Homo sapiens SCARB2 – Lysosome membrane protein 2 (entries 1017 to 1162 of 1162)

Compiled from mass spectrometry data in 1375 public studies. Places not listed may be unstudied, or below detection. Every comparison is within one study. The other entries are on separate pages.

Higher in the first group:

  interferon gamma (M1 polarisation) vs M-CSF-only control [surface proteins of human monocyte-derived macrophages differentiated in culture from CD14+ blood monocytes]: 1.8x (n=2)
  ONECUT2 induction with doxycycline vs uninduced [human NCI-H510 small cell lung cancer cells with doxycycline-inducible ONECUT2]: 2.1x (n=4)
  day 120 vs day 40 in hSYN1::dTomato+ neurons [hSYN1::dTomato-positive cells FACS-sorted from telencephalic organoids grown from human H9 dual reporter stem cells]: 1.4x (n=3)
  doxycycline-induced CDS2 knockout vs DMSO vehicle [human OMM2.5 uveal melanoma cells expressing Cas9 with a doxycycline-inducible CDS2 sgRNA]: 1.7x (n=3)
  RMC-7977 (168 h) vs DMSO [human PANC-1 pancreatic cancer cells]: 2.4x (n=3)
  acinar cell carcinoma vs normal [formalin-fixed paraffin-embedded pancreas tissue from people]: 1.5x (n=9)
  pancreatoblastoma vs normal [formalin-fixed paraffin-embedded pancreas tissue from people]: 2x (n=9)
  500 nM brequinar (7 days) vs DMSO [human PaTu-8902 pancreatic cancer cells]: 1.7x (n=3)
  5 uM brequinar (7 days) vs DMSO [human PaTu-8902 pancreatic cancer cells]: 1.6x (n=3)
  5 uM brequinar (24 h) vs DMSO [human PaTu-8988T pancreatic cancer cells]: 1.4x (n=3)
  compound T (48 h) vs DMSO [human PC3 cells]: 1.6x (n=3)
  castration-resistant LNCaP-AI vs hormone-naive LNCaP tumours [orthotopic tumours from human LNCaP prostate cancer cells grown in the prostate of male nude mice]: 1.8x (n=3)
  day 3 vs day 0 of neuronal induction, 2D culture [human ReNcell neural stem cells differentiated into neurons]: 2x (n=2)
  day 8 vs day 0 of neuronal induction, 2D culture [human ReNcell neural stem cells differentiated into neurons]: 2.6x (n=2)
  day 18 vs day 0 of neuronal induction, 2D culture [human ReNcell neural stem cells differentiated into neurons]: 3x (n=2)
  day 3 vs day 0 of neuronal induction, 3D culture [human ReNcell neural stem cells differentiated into neurons]: 1.7x (n=2); this study has 2 more such comparisons
  palbociclib 6 days vs 2 days [human RPE1 cells arrested in G1 with palbociclib]: 1.6x (n=3)
  formic acid vs water resuspension of the pellet [proteinase K-resistant amyloid-enriched pellet from human RT4 bladder cancer cells]: 5.5x (n=3)
  CTCF degradation by IAA (48 h) vs untreated [human SEM B-cell acute lymphoblastic leukemia cells carrying an auxin-inducible degron on CTCF]: 1.3x (n=3)
  10 µM TBBPA vs DMSO (8 days) [in vitro differentiated human SGBS adipocytes]: 1.6x (n=4)
  differentiated vs undifferentiated, wild type [human SH-SY5Y neuroblastoma cells]: 1.7x (n=3)
  FT671 vs DMSO, undifferentiated [human SH-SY5Y neuroblastoma cells]: 1.6x (n=3)
  differentiation for 10 days vs undifferentiated, wild type [human SH-SY5Y neuroblastoma cells]: 3.4x (n=3)
  2 days after wounding vs 1 day after wounding [full-thickness skin biopsies from leg wounds of healthy older adults]: 1.3x (n=14)
  abrocitinib 4 weeks vs before treatment, lesional skin [skin tape strips from adults with moderate-to-severe atopic dermatitis, abrocitinib arm]: 2.3x (n=11)
  8 days vs 0 min of differentiation [human pluripotent stem cells differentiating into cerebral organoids]: 1.5x (n=4)
  elderly vs young [laser-microdissected substantia nigra of human post-mortem brain]: 1.6x (n=7)
  EZH2 inhibitor vs DMSO [human SU-DHL-6 diffuse large B cell lymphoma cells]: 1.5x (n=4)
  DOT1L inhibitor plus EZH2 inhibitor vs DMSO [human SU-DHL-6 diffuse large B cell lymphoma cells]: 2.4x (n=4)
  FB23-2 (8 µM, 24 h) vs DMSO [patient-derived SU-DIPGXIII diffuse midline glioma cells]: 1.9x (n=3)
  hypoxia vs normoxia, both at pH 6.4 [human SW1222 colorectal cancer cells]: 1.9x (n=3)
  PMA (24 h) vs untreated [human wild-type THP-1 cells]: 2.4x (n=4)
  40 nM bis-HTE-dd-cGAMP for 18 h vs untreated [human THP-1 monocytic cells]: 2x (n=4)
  MVA infection (12 h) vs mock-infected (12 h) [PMA-differentiated human THP-1 macrophages]: 1.4x (n=2)
  MVA infection with cytosine arabinoside (12 h) vs mock-infected (12 h) [PMA-differentiated human THP-1 macrophages]: 1.4x (n=2)
  PMA-differentiated M0 macrophages vs undifferentiated THP-1 monocytes [PMA-differentiated human THP-1 macrophages vs human THP-1 cells]: 13x (n=3)
  2% DMSO vs N2B27 medium without DMSO [human naive pluripotent stem cells differentiated in 2D culture toward trophectoderm]: 2.5x
  prostratin vs untreated [human U1 promonocytic cells latently infected with HIV-1]: 2.2x (n=3)
  DON plus prostratin vs untreated [human U1 promonocytic cells latently infected with HIV-1]: 1.4x (n=3)
  temozolomide for 6 days vs untreated [human U251 glioblastoma cells under continuous temozolomide treatment]: 2x (n=5)
  temozolomide for 10 days vs untreated [human U251 glioblastoma cells under continuous temozolomide treatment]: 2x (n=5)
  temozolomide for 13 days vs untreated [human U251 glioblastoma cells under continuous temozolomide treatment]: 1.6x (n=5)
  TA shRNA knockdown vs wild type (10 days) [human WaGa Merkel cell carcinoma cells]: 1.6x (n=3)
  etoposide-resistant WERI-ETOR vs parental WERI-RB1 [human WERI-RB1 retinoblastoma cells]: 1.6x (n=5)
  aging vs control [human WI-38 fibroblast cells]: 2.4x

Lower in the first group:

  EBV infection (2 days) vs uninfected [primary B cells isolated from human peripheral blood and cultured]: 1.4x (n=3)
  RS-35d (20 µM, 24 h) vs DMSO vehicle [human BxPC-3 pancreatic ductal adenocarcinoma cells]: 5.1x (n=3)
  3D culture vs 2D culture [human C3A hepatocellular carcinoma cells]: 1.8x (n=3)
  SARS-CoV-2 infection (24 h) vs mock [human Calu-3 cells]: 1.3x (n=3)
  development group (neonates and infants) vs children and adults [brain microvessels isolated from post-mortem human cortex]: 1.6x (n=10)
  colon tumour vs non-tumour mucosa [extracellular vesicles isolated from the interstitium of human colon tissue]: 1.6x (n=10)
  primary colorectal carcinoma vs normal adjacent mucosa [colon tissue of patients with metastatic colorectal cancer]: 3x (n=4)
  Barrett's esophagus vs normal esophagus [esophageal biopsies from humans]: 4.9x (n=5)
  invasive carcinoma vs FOXJ1-negative epithelium [laser-microdissected epithelial cells from human fallopian tube lesions and high-grade serous carcinoma]: 1.5x (n=6)
  20 µM berberine vs DMSO control [human HCT116 colon cancer cells]: 2.1x (n=3, technical repeats)
  40 µM berberine vs DMSO control [human HCT116 colon cancer cells]: 2.1x (n=3, technical repeats)
  TSPAN2 overexpression vs CD63 overexpression [extracellular vesicles from human HEK-293T cells]: 19x (n=3)
  CRISTA (SMIM26) knockout vs scramble control [mitochondria isolated from human HEK293T cells]: 1.5x (n=4)
  LYSET knockout vs wild type [lysosomes purified from human HEK293T cells]: 2.7x (n=3)
  14 days on 2D polystyrene vs day 0 [CD34-positive hematopoietic stem cells from mobilized peripheral blood of healthy donors, expanded in vitro]: 1.8x (n=4)
  HNF4A DNA-binding domain deletion vs wild type, at day 16 [immature hepatocytes (day 16 of differentiation) derived from human embryonic stem cells]: 2.2x (n=4)
  iPSC 201B7 vs parental dermal fibroblasts [human induced pluripotent stem cells 201B7 vs human dermal fibroblasts HDF1388 in culture]: 7.5x (n=3)
  aneurysm tissue without thrombus vs control aorta [infrarenal abdominal aorta tissue from human adults]: 1.6x (n=5)
  passage 0 vs day 17 of differentiation [human induced pluripotent stem cells differentiated into keratinocytes in culture]: 1.5x (n=5)
  ATP6V1E1 knockdown vs non-targeting control [lysosomes isolated by Lyso-IP from human K562 CRISPRi cells (total lysosomal extract)]: 2.2x (n=3)
  imatinib-resistant ImR vs parental K562, both drug-free [human K562 chronic myeloid leukemia cells and their imatinib-resistant derivative ImR]: 1.4x (n=4)
  hepatocellular carcinoma tumor vs adjacent non-tumor tissue [liver tissue from patients with hepatocellular carcinoma]: 1.8x (n=124)
  Melbourne Medium vs conventional DMEM, both in 2D culture [human MDA-MB-231 breast cancer cells]: 1.7x (n=4)
  MDA-MB-231 triple-negative breast cancer cells vs non-tumorigenic MCF-10A cells [human MDA-MB-231 breast cancer cells vs human MCF-10A breast epithelial cells]: 2.4x (n=9)
  interleukin-4 (M2a polarisation) vs M-CSF-only control [surface proteins of human monocyte-derived macrophages differentiated in culture from CD14+ blood monocytes]: 2.8x (n=2)
  48 h after enzymatic dissociation vs undissociated monolayer [human induced pluripotent stem cell-derived retinal pigment epithelium monolayers]: 1.8x (n=3)
  enlarged cells vs contact-inhibited cells, both in palbociclib for 6 days [human RPE1 cells arrested in G1 with palbociclib]: 1.3x (n=3)
  periprosthetic joint infection vs non-infectious arthroplasty failure [sonicate fluid from arthroplasty components removed at revision surgery from people]: 2x (n=24)

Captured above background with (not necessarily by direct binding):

  ILS-1 probe with UV crosslinking vs DMSO [avidin pull-downs of the soluble fraction from human A549 cells]: 3x (n=6)
  HA-calnexin pull-down vs HA tag alone, mock-infected [anti-HA pull-downs from human A549 cells constitutively expressing HA-tagged proteins]: quantified only in CNX mock (n=4)
  extracellular vesicles vs conditioned medium [extracellular vesicles from primary human adipose-derived stem/stromal cells cultured in serum-free medium vs conditioned medium of primary human adipose-derived stem/stromal cells cultured in serum-free medium]: quantified only in ASC vesicles (n=3)
  TMEM192-HA Lyso-IP of wild type cells vs cells without HA tag [anti-HA Lyso-IP from human ARPE19 cells]: 16x (n=4)
  extracellular vesicles vs conditioned medium [extracellular vesicles from primary human dermal fibroblasts cultured in serum-free medium vs conditioned medium of primary human dermal fibroblasts cultured in serum-free medium]: quantified only in DF vesicles (n=3)
  x-alk-IAA probe with UV vs DMSO vehicle [neutravidin pull-downs of clicked probe-labeled proteins from human epithelial cancer cells]: quantified only in x-alk-IAA UV (n=4)
  x-alk-IAA probe with UV vs without UV [neutravidin pull-downs of clicked probe-labeled proteins from human epithelial cancer cells]: 8x (n=4)
  x-alk-TA probe with UV vs without UV [neutravidin pull-downs of clicked probe-labeled proteins from human epithelial cancer cells]: 3.5x (n=4)
  hydroxylamine-treated (S-palmitoylated protein enrichment) vs no hydroxylamine control [acyl-biotin exchange streptavidin pull-downs from human HEK293 cells]: quantified only in hydroxylamine (n=4)
  GlcNAz labeling vs no GlcNAz [GlcNAz click-chemistry pull-downs from human HEK293T cells]: 4.8x (n=3)
  TMEM192-3xHA vs TMEM192-2xFLAG IP, in parental cells [lysosome immunoprecipitations from human 293T cells expressing tagged TMEM192]: 310x (n=4)
  TMEM192-3xHA vs TMEM192-2xFLAG IP, in TECPR2 mutant cells [lysosome immunoprecipitations from human 293T cells expressing tagged TMEM192]: 360x (n=4)
  with hydroxylamine vs without hydroxylamine [acyl-biotin exchange pull-downs from human HEK293T cells]: 6.7x (n=2)
  alk-16 labelling vs DMSO, both hydroxylamine eluted [click chemistry streptavidin pull-downs (hydroxylamine eluted) from human HEK293T cells]: quantified only in alk-16 (n=3)
  PLD3-FLAG pull-down vs untagged PLD3 control [anti-FLAG pull-downs from human HEK293T cells co-expressing PLD3 and FICD]: quantified only in PLD3-FLAG bait (n=3)
  EMC1-myc (Bpa variants) pull-down vs empty vector control [anti-myc pull-downs from human HEK293T cells]: quantified only in EMC1-myc Bpa (n=4)
  N3pSof probe (100 µM) vs DMSO [probe-labelled protein enrichments from human HEK293T cells]: 2x (n=4)
  N3pSof probe (200 µM) vs DMSO [probe-labelled protein enrichments from human HEK293T cells]: 3.6x (n=4)
  proN6pA probe (100 µM) vs DMSO [probe-labelled protein enrichments from human HEK293T cells]: 6.6x (n=4)
  galectin-9 IP vs isotype IgG IP [anti-galectin-9 immunoprecipitates from human monocyte-derived dendritic cells vs anti-IgG isotype control immunoprecipitates from human monocyte-derived dendritic cells]: quantified only in Gal9 IP (n=3)
  673A-Ald probe pull-down vs DMSO no-probe control [streptavidin pull-downs from human cells with doxycycline-induced NRAS Q61R expression after 14 days of senescence induction]: 5.3x (n=4)
  ZDHHC15(Y184G) vs wild-type ZDHHC15, both labelled with 20-cPr probe [probe-labelled, click-enriched proteins from human PANC-1 cells overexpressing ZDHHC15]: 3.1x (n=4)
  surface-biotinylated capture vs control capture, hypoxia [streptavidin pull-downs from patient-derived glioblastoma culture U3017MG]: 5.1x (n=3)
  3D spheres enriched for cancer stem cells vs adherent 2D culture [primary high-grade serous ovarian cancer cells derived from patient ascites and cultured ex vivo]: 3.2x (n=10)
  probe PP-2 vs parent compound without probe [biotin-neutravidin enrichments of photo-crosslinked, clicked proteins from human SJSA-1 osteosarcoma cells]: quantified only in probe (n=4)
  endocytosed biotinylated capture vs control capture, normoxia [streptavidin pull-downs from human U87MG glioma cells]: quantified only in Endocytosed normoxia (n=3)
  endocytosed biotinylated capture vs control capture, hypoxia [streptavidin pull-downs from human U87MG glioma cells]: quantified only in Endocytosed hypoxia (n=3)

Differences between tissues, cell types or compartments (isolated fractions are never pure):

  embryonal carcinoma cells vs foreskin fibroblasts [Homo sapiens]: 2.3x lower (n=3)
  late vs early endosomes, infected without amphotericin B [Homo sapiens A549 cells]: 7.3x higher (n=3)
  immune-enriched vs tumor-enriched cellular neighborhood [archival FFPE triple-negative breast cancer tissue, laser-microdissected cellular neighborhoods]: 2.1x higher (n=4)
  CAF secretome vs colorectal cancer cell secretome [Homo sapiens culture medium]: 1.7x higher (n=9)
  cancer-associated fibroblasts vs cancer cell lines [Homo sapiens]: 3.8x higher (n=3)
  P2 subpopulation vs unfractionated bulk sEVs [Homo sapiens cardiac progenitor cells extracellular vesicles]: 3.3x higher (n=4)
  P1 vs P2 subpopulation [small extracellular vesicles from human cardiac progenitor cell cultures, SEC-separated]: 2.1x lower (n=4)
  P3 vs P2 subpopulation [small extracellular vesicles from human cardiac progenitor cell cultures, SEC-separated]: 2.4x lower (n=4)
  membrane/organelle fraction vs cytosol, resting cells [Homo sapiens CD4+ T cells]: 6x higher (n=3)
  isolated cerebral vessels vs bulk cortical tissue [cortical brain tissue of healthy adult humans]: 2.2x higher (n=4)
  cortical plate vs ventricular zone [microdissected layers of human developing neocortex]: 2.1x higher (n=4, technical repeats)
  exomeres vs extracellular vesicle pellet, 2D culture [conditioned medium of human DiFi colorectal cancer cells]: quantified only in EV pellet 2D (n=3)
  supermeres vs extracellular vesicle pellet, 2D culture [conditioned medium of human DiFi colorectal cancer cells]: quantified only in EV pellet 2D (n=3)
  supermeres vs extracellular vesicle pellet, 3D culture [conditioned medium of human DiFi colorectal cancer cells]: quantified only in EV pellet 3D (n=3)
  non-vesicular fraction vs small EVs [conditioned medium of human DiFi colorectal cancer cells grown in a 3D hollow-fiber bioreactor]: 16x lower (n=4)
  embryonic stem cells vs foreskin fibroblasts [Homo sapiens]: 11x lower (n=3)
  fibroblasts vs embryonic stem cells [Homo sapiens]: 5x higher (n=3)
  fibroblasts vs iPSCs [Homo sapiens]: 6.8x higher (n=3)
  foreskin fibroblasts vs H9 embryonic stem cells [Homo sapiens]: 4.5x higher (n=3)
  foreskin fibroblasts vs HS980 embryonic stem cells [Homo sapiens]: 5.3x higher (n=3)
  nuclear vs cytoplasmic fraction, mock-infected [Homo sapiens foreskin fibroblasts]: 6x lower (n=3)
  tumor cell regions vs cancer-associated fibroblast regions [Homo sapiens]: 1.7x higher (n=3)
  HCT116 vs HCT15 cells, both with BSA vehicle [Homo sapiens]: 2.4x lower (n=6)
  nuclear fraction vs cytoplasmic fraction [Homo sapiens HEK293F cells]: quantified only in cytoplasm input (n=4)
  microsomes vs cell lysate [human HEK293T cells expressing cleavable epitope-tagged REEP5]: 1.8x higher (n=3)
  microsomes vs cell lysate [human HEK293T cells expressing cleavable epitope-tagged SEC61b]: 1.5x higher (n=3)
  hepatic stellate cells vs hepatocytes [Homo sapiens]: 1.9x higher (n=3)
  HepG2 cells vs PH5CH hepatocytes [Homo sapiens]: 2.5x lower (n=3)
  HT-29 cells vs iPSCs [Homo sapiens]: 1.7x higher (n=3)
  Huh-7 Lunet hepatoma cells vs HEK293 cells [Homo sapiens]: 4x higher (n=4)
  HUVECs vs iPSCs [Homo sapiens]: 3.1x higher (n=3)
  neurites vs somata, wild-type ZNF804A [Homo sapiens iPSC-derived cortical neurons]: 1.6x lower (n=5)
  KURAMOCHI vs OVSAHO cells [Homo sapiens]: 1.7x higher (n=6)
  KURAMOCHI vs NIHOVCAR3 cells [Homo sapiens]: 4x higher (n=6)
  liver sinusoidal endothelial cells vs hepatocytes [Homo sapiens]: 2.1x lower (n=3)
  blood vessels vs alveoli [laser-microdissected formalin-fixed paraffin-embedded lung sections from people with idiopathic pulmonary fibrosis]: 2.2x higher (n=3)
  extracellular vesicle fraction vs soluble factor fraction [serum-free conditioned medium of human MRC5 lung fibroblasts]: quantified only in EV fraction (n=5)
  hSYN1::dTomato+ neurons vs SOX2::EGFP+ progenitors at day 40 [Homo sapiens]: 1.4x higher (n=3)
  hSYN1::dTomato+ neurons vs SOX2::EGFP+ progenitors at day 60 [Homo sapiens]: 1.4x higher (n=3)
  hSYN1::dTomato+ neurons vs SOX2::EGFP+ progenitors at day 120 [Homo sapiens]: 1.3x higher (n=3)
  stroma vs tumor epithelium [Homo sapiens]: 1.6x lower (n=15)
  PC3 vs 22RV1 cells, both vehicle controls in full medium [Homo sapiens]: 2.1x lower (n=2)
  RKO cells vs iPSCs [Homo sapiens]: 1.6x higher (n=3)
  skull vs pelvis [Homo sapiens]: 1.7x higher (n=15)
  fibroblast-like synoviocytes vs mesenchymal stromal cells [Homo sapiens]: 1.8x higher (n=5)
  white matter vs cortex in control brain [laser-microdissected formalin-fixed post-mortem human brain tissue]: 2.2x higher (n=3)